**tasp-1, TASPase homolog in Caenorhabditis elegans**

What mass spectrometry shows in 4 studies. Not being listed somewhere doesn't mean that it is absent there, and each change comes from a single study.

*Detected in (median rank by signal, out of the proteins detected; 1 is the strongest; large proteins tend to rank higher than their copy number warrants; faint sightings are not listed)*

* embryo; #1200 of 1900 (1 study)
* whole organism; #2600 of 4200 (2 studies, 2200 to 3100)
* whole animal; #3500 of 6000 (1 study)

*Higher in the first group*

* whole Caenorhabditis elegans worms | ufd-3 mutant vs wild type | 1.7× (n=3)
* whole wild-type Caenorhabditis elegans worms grown on E. coli | metformin (100 mM) vs untreated, in wild-type worms | 1.6× (n=3)